# Glts – Glutamate synthase [NADH], Drosophila melanogaster

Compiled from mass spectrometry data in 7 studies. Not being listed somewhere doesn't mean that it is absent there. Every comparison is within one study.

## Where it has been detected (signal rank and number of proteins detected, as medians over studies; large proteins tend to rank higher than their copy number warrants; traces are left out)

  testis  no. 280 of 5700 (1 study)
  S2 cells (Drosophila melanogaster with Cricket paralysis virus)  no. 140 of 1400 (1 study)
  S2 cells  no. 140 of 1400 (1 study)
  midgut  no. 180 of 1900 (2 studies, 110 to 260)
  embryo  no. 180 of 1600 (1 study)
  male accessory gland  no. 620 of 1500 (1 study)

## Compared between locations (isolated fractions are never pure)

  jump muscle vs flight muscle [Drosophila melanogaster]: 1.5-fold higher (n=2)